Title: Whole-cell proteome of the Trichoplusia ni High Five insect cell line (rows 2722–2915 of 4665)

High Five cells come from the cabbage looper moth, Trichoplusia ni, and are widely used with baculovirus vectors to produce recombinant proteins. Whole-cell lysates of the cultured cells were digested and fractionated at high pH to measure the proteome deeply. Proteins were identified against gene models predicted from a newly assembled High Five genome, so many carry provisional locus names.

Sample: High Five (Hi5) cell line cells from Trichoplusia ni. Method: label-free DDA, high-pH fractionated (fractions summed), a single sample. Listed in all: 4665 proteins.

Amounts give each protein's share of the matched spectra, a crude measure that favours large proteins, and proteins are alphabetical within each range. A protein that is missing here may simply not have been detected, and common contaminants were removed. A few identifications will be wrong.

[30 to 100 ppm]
{"gene": "LOC113491797", "protein name": "Speckle-type POZ protein-like"}
{"gene": "LOC113491856", "protein name": "Luc7-like protein 3"}
{"gene": "LOC113491897", "protein name": "Spermatogenesis-associated protein 20 isoform X1"}
{"gene": "LOC113491968", "protein name": "Nuclear distribution protein nudE homolog 1-like isoform X1"}
{"gene": "LOC113492156", "protein name": "Mitochondrial dicarboxylate carrier"}
{"gene": "LOC113492186", "protein name": "Glutaminyl-peptide cyclotransferase"}
{"gene": "LOC113492201", "protein name": "Geranylgeranyl transferase type-2 subunit beta"}
{"gene": "LOC113492302", "protein name": "Large ribosomal subunit protein mL43"}
{"gene": "LOC113492334", "protein name": "THAP domain-containing protein 4-like"}
{"gene": "LOC113492582", "protein name": "Large ribosomal subunit protein mL51"}
{"gene": "LOC113492737", "protein name": "Peptide-methionine (R)-S-oxide reductase"}
{"gene": "LOC113492818", "protein name": "Esterase FE4-like"}
{"gene": "LOC113492872", "protein name": "Division abnormally delayed protein"}
{"gene": "LOC113492950", "protein name": "Uncharacterized protein LOC113492950 isoform X1"}
{"gene": "LOC113492964", "protein name": "NADH dehydrogenase [ubiquinone] 1 alpha subcomplex subunit 2"}
{"gene": "LOC113493171", "protein name": "Signal peptidase complex subunit 2"}
{"gene": "LOC113493196", "protein name": "Rho-associated protein kinase let-502"}
{"gene": "LOC113493284", "protein name": "mRNA cap guanine-N(7) methyltransferase"}
{"gene": "LOC113493477", "protein name": "Importin subunit beta-1"}
{"gene": "LOC113493483", "protein name": "Junctophilin-2-like isoform X1"}
{"gene": "LOC113493489", "protein name": "Lysosomal dipeptide transporter MFSD1"}
{"gene": "LOC113493495", "protein name": "Vacuolar protein sorting-associated protein 52 homolog"}
{"gene": "LOC113493550", "protein name": "glucuronosyl-galactosyl-proteoglycan 4-alpha-N-acetylglucosaminyltransferase"}
{"gene": "LOC113493743", "protein name": "Protein EFR3 homolog cmp44E isoform X1"}
{"gene": "LOC113493972", "protein name": "Period circadian protein"}
{"gene": "LOC113493984", "protein name": "Polypeptide N-acetylgalactosaminyltransferase"}
{"gene": "LOC113494035", "protein name": "Pyruvate dehydrogenase [acetyl-transferring]-phosphatase 1, mitochondrial"}
{"gene": "LOC113494059", "protein name": "Protein crumbs"}
{"gene": "LOC113494344", "protein name": "MTOR-associated protein MEAK7"}
{"gene": "LOC113494579", "protein name": "Amidophosphoribosyltransferase"}
{"gene": "LOC113494622", "protein name": "RNA polymerase II subunit B1 CTD phosphatase RPAP2 homolog"}
{"gene": "LOC113494677", "protein name": "NADPH-dependent diflavin oxidoreductase 1"}
{"gene": "LOC113494733", "protein name": "TATA-binding protein-associated factor 172"}
{"gene": "LOC113494818", "protein name": "non-specific serine/threonine protein kinase"}
{"gene": "LOC113494921", "protein name": "Uncharacterized protein LOC113494921"}
{"gene": "LOC113495263", "protein name": "Kinesin-like protein KIF18A isoform X1"}
{"gene": "LOC113495301", "protein name": "Glycerate kinase"}
{"gene": "LOC113495471", "protein name": "Polyadenylate-binding protein-interacting protein 1 isoform X1"}
{"gene": "LOC113495476", "protein name": "Uncharacterized protein YJR142W"}
{"gene": "LOC113495542", "protein name": "Protein male-specific lethal-1-like isoform X1"}
{"gene": "LOC113495606", "protein name": "Protein sprint isoform X1"}
{"gene": "LOC113495627", "protein name": "N-alpha-acetyltransferase 38-B, NatC auxiliary subunit"}
{"gene": "LOC113495638", "protein name": "non-specific protein-tyrosine kinase"}
{"gene": "LOC113495789", "protein name": "Uncharacterized protein LOC113495789 isoform X1"}
{"gene": "LOC113495808", "protein name": "protein xylosyltransferase"}
{"gene": "LOC113495910", "protein name": "Uncharacterized protein LOC113495910"}
{"gene": "LOC113495921", "protein name": "Uncharacterized protein LOC113495921"}
{"gene": "LOC113495989", "protein name": "Uncharacterized protein LOC113495989 isoform X1"}
{"gene": "LOC113496162", "protein name": "Lysophospholipid acyltransferase 5"}
{"gene": "LOC113496199", "protein name": "Protein TIS11 isoform X1"}
{"gene": "LOC113496215", "protein name": "Mitochondrial import inner membrane translocase subunit"}
{"gene": "LOC113496337", "protein name": "TELO2-interacting protein 1 homolog isoform X1"}
{"gene": "LOC113496386", "protein name": "DIS3-like exonuclease 2"}
{"gene": "LOC113496525", "protein name": "Uncharacterized protein C6orf203 homolog"}
{"gene": "LOC113496539", "protein name": "Negative elongation factor D"}
{"gene": "LOC113496670", "protein name": "28S ribosomal protein S11, mitochondrial"}
{"gene": "LOC113496749", "protein name": "Uncharacterized protein LOC113496749"}
{"gene": "LOC113496752", "protein name": "Histone deacetylase"}
{"gene": "LOC113496781", "protein name": "N-acetylgalactosamine kinase"}
{"gene": "LOC113496811", "protein name": "Uncharacterized protein DDB_G0286299-like"}
{"gene": "LOC113496819", "protein name": "Sodium/potassium-transporting ATPase subunit beta-1-interacting protein"}
{"gene": "LOC113496909", "protein name": "P21-activated protein kinase-interacting protein 1-like"}
{"gene": "LOC113496985", "protein name": "Microspherule protein 1-like"}
{"gene": "LOC113497125", "protein name": "1-phosphatidylinositol 4,5-bisphosphate phosphodiesterase"}
{"gene": "LOC113497148", "protein name": "Beta-1-syntrophin"}
{"gene": "LOC113497194", "protein name": "Congested-like trachea protein"}
{"gene": "LOC113497314", "protein name": "Uncharacterized protein LOC113497314 isoform X1"}
{"gene": "LOC113497320", "protein name": "Pre-mRNA-splicing factor SYF2"}
{"gene": "LOC113497363", "protein name": "Chitinase-3-like protein 1"}
{"gene": "LOC113497382", "protein name": "Uncharacterized protein LOC113497382"}
{"gene": "LOC113497420", "protein name": "E3 ubiquitin-protein ligase CHFR"}
{"gene": "LOC113497587", "protein name": "Large ribosomal subunit protein mL46"}
{"gene": "LOC113497794", "protein name": "rRNA adenine N(6)-methyltransferase"}
{"gene": "LOC113497866", "protein name": "Retinol dehydrogenase 11-like"}
{"gene": "LOC113497928", "protein name": "Uncharacterized aarF domain-containing protein kinase 1"}
{"gene": "LOC113498072", "protein name": "Rho GTPase-activating protein 190 isoform X1"}
{"gene": "LOC113498227", "protein name": "Protein virilizer"}
{"gene": "LOC113498265", "protein name": "Epoxide hydrolase"}
{"gene": "LOC113498300", "protein name": "8-oxo-dGDP phosphatase NUDT18"}
{"gene": "LOC113498334", "protein name": "DNA mismatch repair protein Msh2"}
{"gene": "LOC113498349", "protein name": "RNA/RNP complex-1-interacting phosphatase"}
{"gene": "LOC113498421", "protein name": "Regulatory protein zeste"}
{"gene": "LOC113498461", "protein name": "protein-histidine N-methyltransferase"}
{"gene": "LOC113498536", "protein name": "Transferase CAF17 homolog, mitochondrial"}
{"gene": "LOC113498656", "protein name": "tRNA N(3)-methylcytidine methyltransferase"}
{"gene": "LOC113498659", "protein name": "Late endosomal/lysosomal adaptor and MAPK and MTOR activator 4"}
{"gene": "LOC113498678", "protein name": "Arginine-hydroxylase NDUFAF5, mitochondrial"}
{"gene": "LOC113498753", "protein name": "Chromosome-associated kinesin KIF4 isoform X1"}
{"gene": "LOC113498863", "protein name": "Ubiquitin carboxyl-terminal hydrolase"}
{"gene": "LOC113498918", "protein name": "Zinc finger FYVE domain-containing protein 26 homolog"}
{"gene": "LOC113498953", "protein name": "Ubiquitin-like domain-containing CTD phosphatase 1"}
{"gene": "LOC113498961", "protein name": "Protein spinster isoform X2"}
{"gene": "LOC113499082", "protein name": "MOXD1 homolog 1-like"}
{"gene": "LOC113499143", "protein name": "Chromatin complexes subunit BAP18-like"}
{"gene": "LOC113499162", "protein name": "protein-synthesizing GTPase"}
{"gene": "LOC113499164", "protein name": "Transcription factor capicua isoform X1"}
{"gene": "LOC113499219", "protein name": "Uncharacterized protein LOC113499219 isoform X1"}
{"gene": "LOC113499482", "protein name": "NOL1/NOP2/Sun domain family member 4"}
{"gene": "LOC113499532", "protein name": "Diphosphomevalonate decarboxylase"}
{"gene": "LOC113499540", "protein name": "HEAT repeat-containing protein 5B"}
{"gene": "LOC113499688", "protein name": "RNA exonuclease 1 homolog"}
{"gene": "LOC113499855", "protein name": "Uncharacterized protein LOC113499855 isoform X1"}
{"gene": "LOC113500126", "protein name": "THAP domain-containing protein 1-like"}
{"gene": "LOC113500160", "protein name": "unspecific monooxygenase"}
{"gene": "LOC113500426", "protein name": "Geranylgeranyl pyrophosphate synthase"}
{"gene": "LOC113500473", "protein name": "Ankyrin repeat domain-containing protein SOWAHB isoform X1"}
{"gene": "LOC113500510", "protein name": "Pre-mRNA-processing factor 17"}
{"gene": "LOC113500526", "protein name": "Protein timeless homolog"}
{"gene": "LOC113500638", "protein name": "Acyltransferase"}
{"gene": "LOC113500680", "protein name": "U3 small nucleolar RNA-associated protein 18 homolog"}
{"gene": "LOC113500942", "protein name": "Phospholipase ABHD3"}
{"gene": "LOC113501028", "protein name": "NKAP family protein CG6066"}
{"gene": "LOC113501042", "protein name": "Eukaryotic translation initiation factor 3 subunit H"}
{"gene": "LOC113501086", "protein name": "Small ribosomal subunit protein mS40"}
{"gene": "LOC113501130", "protein name": "Ribonucleases P/MRP protein subunit POP1"}
{"gene": "LOC113501180", "protein name": "phosphoinositide 5-phosphatase"}
{"gene": "LOC113501215", "protein name": "Thioredoxin reductase-like selenoprotein T homolog CG3887"}
{"gene": "LOC113501335", "protein name": "SUN domain-containing ossification factor"}
{"gene": "LOC113501493", "protein name": "Manganese-transporting ATPase 13A1"}
{"gene": "LOC113501534", "protein name": "Uncharacterized protein LOC113501534"}
{"gene": "LOC113501740", "protein name": "Acyl carrier protein"}
{"gene": "LOC113501765", "protein name": "Protein RRNAD1 isoform X1"}
{"gene": "LOC113501785", "protein name": "Zinc finger CCHC domain-containing protein 4"}
{"gene": "LOC113501786", "protein name": "Protein lin-37 homolog"}
{"gene": "LOC113501813", "protein name": "Cyclin-dependent kinases regulatory subunit"}
{"gene": "LOC113501823", "protein name": "Protein real-time isoform X1"}
{"gene": "LOC113502220", "protein name": "Large ribosomal subunit protein mL66"}
{"gene": "LOC113502272", "protein name": "Glucose-induced degradation protein 8 homolog isoform X1"}
{"gene": "LOC113502339", "protein name": "DNA polymerase epsilon subunit 4"}
{"gene": "LOC113502394", "protein name": "non-specific serine/threonine protein kinase"}
{"gene": "LOC113502459", "protein name": "Kanadaptin"}
{"gene": "LOC113502467", "protein name": "Cryptochrome-1"}
{"gene": "LOC113502490", "protein name": "Pancreatic lipase-related protein 2"}
{"gene": "LOC113502502", "protein name": "Sorting and assembly machinery component 50 homolog A-like"}
{"gene": "LOC113502529", "protein name": "Vesicle-fusing ATPase"}
{"gene": "LOC113502541", "protein name": "Chromatin modification-related protein MEAF6"}
{"gene": "LOC113502566", "protein name": "Uncharacterized protein LOC113502566"}
{"gene": "LOC113502602", "protein name": "Uncharacterized protein LOC113502602"}
{"gene": "LOC113502771", "protein name": "Uncharacterized protein LOC113502771"}
{"gene": "LOC113502870", "protein name": "Transient receptor potential cation channel trpm isoform X1"}
{"gene": "LOC113502976", "protein name": "asparagine--tRNA ligase"}
{"gene": "LOC113503148", "protein name": "Protein suppressor of white apricot-like"}
{"gene": "LOC113503171", "protein name": "Flotillin-2 isoform X1"}
{"gene": "LOC113503176", "protein name": "Elongator complex protein 5"}
{"gene": "LOC113503218", "protein name": "Heterochromatin protein 1"}
{"gene": "LOC113503695", "protein name": "IkappaB kinase"}
{"gene": "LOC113503833", "protein name": "Pyruvate carboxylase"}
{"gene": "LOC113503860", "protein name": "SAGA-associated factor 29 isoform X1"}
{"gene": "LOC113503863", "protein name": "Stimulator of interferon genes protein-like isoform X1"}
{"gene": "LOC113503897", "protein name": "Uncharacterized protein LOC113503897"}
{"gene": "LOC113504112", "protein name": "Protein angel isoform X1"}
{"gene": "LOC113504114", "protein name": "Origin recognition complex subunit 4"}
{"gene": "LOC113504326", "protein name": "Uncharacterized protein LOC113504326"}
{"gene": "LOC113504393", "protein name": "Negative elongation factor B"}
{"gene": "LOC113504435", "protein name": "GTP-binding protein 10 homolog"}
{"gene": "LOC113504460", "protein name": "small monomeric GTPase"}
{"gene": "LOC113504486", "protein name": "Uncharacterized protein LOC113504486"}
{"gene": "LOC113504525", "protein name": "tRNA pseudouridine synthase"}
{"gene": "LOC113504566", "protein name": "Uncharacterized protein LOC113504566"}
{"gene": "LOC113504750", "protein name": "isopentenyl-diphosphate Delta-isomerase"}
{"gene": "LOC113504855", "protein name": "Post-GPI attachment to proteins factor 6-like"}
{"gene": "LOC113504928", "protein name": "Uncharacterized protein LOC113504928"}
{"gene": "LOC113505078", "protein name": "valine--tRNA ligase"}
{"gene": "LOC113505120", "protein name": "Regulation of enolase protein 1-like"}
{"gene": "LOC113505198", "protein name": "deoxyhypusine synthase"}
{"gene": "LOC113505277", "protein name": "Dolichyl-diphosphooligosaccharide--protein glycosyltransferase subunit DAD1"}
{"gene": "LOC113505317", "protein name": "Uncharacterized protein LOC113505317 isoform X1"}
{"gene": "LOC113505338", "protein name": "Uncharacterized protein LOC113505338"}
{"gene": "LOC113505363", "protein name": "Probable oligoribonuclease"}
{"gene": "LOC113505551", "protein name": "Mitogen-activated protein kinase kinase kinase 7"}
{"gene": "LOC113505581", "protein name": "Interleukin enhancer-binding factor 2 homolog isoform X1"}
{"gene": "LOC113505761", "protein name": "Tetratricopeptide repeat protein 7B-like"}
{"gene": "LOC113506351", "protein name": "Partitioning defective 3 homolog isoform X1"}
{"gene": "LOC113506436", "protein name": "Transcription initiation factor TFIID subunit 5"}
{"gene": "LOC113506440", "protein name": "zinc finger protein ush-like"}
{"gene": "LOC113506530", "protein name": "Protein lethal(2)k10201-like"}
{"gene": "LOC113506599", "protein name": "Kelch-like protein diablo"}
{"gene": "LOC113506878", "protein name": "Uncharacterized protein LOC113506878"}
{"gene": "LOC113506918", "protein name": "4F2 cell-surface antigen heavy chain-like isoform X1"}
{"gene": "LOC113506941", "protein name": "Uncharacterized protein LOC113498027 isoform X1"}
{"gene": "LOC113506957", "protein name": "Nuclear fragile X mental retardation-interacting protein 1"}
{"gene": "LOC113506964", "protein name": "Multiple epidermal growth factor-like domains protein 8"}
{"gene": "LOC113507103", "protein name": "Glutathione S-transferase 1-1-like"}
{"gene": "LOC113508028", "protein name": "Uncharacterized protein LOC113508028"}
{"gene": "LOC113508296", "protein name": "ascorbate ferrireductase (transmembrane)"}
{"gene": "LOC113508318", "protein name": "RNA polymerase II subunit A C-terminal domain phosphatase SSU72"}
{"gene": "LOC113508581", "protein name": "Protein SPT2 homolog"}
{"gene": "LOC113508748", "protein name": "Uncharacterized protein"}
{"gene": "LOC113508750", "protein name": "Uncharacterized protein LOC113508750"}
{"gene": "LOC113508768", "protein name": "Solute carrier family 2, facilitated glucose transporter member 1-like isoform X1"}
{"gene": "LOC113508769", "protein name": "Rho GTPase-activating protein 1 isoform X1"}
{"gene": "LOC113508812", "protein name": "Nuclear receptor-binding protein homolog"}
{"gene": "LOC113508846", "protein name": "Tubulin glycylase 3C"}
{"gene": "LOC113508967", "protein name": "Uncharacterized protein LOC113508967 isoform X1"}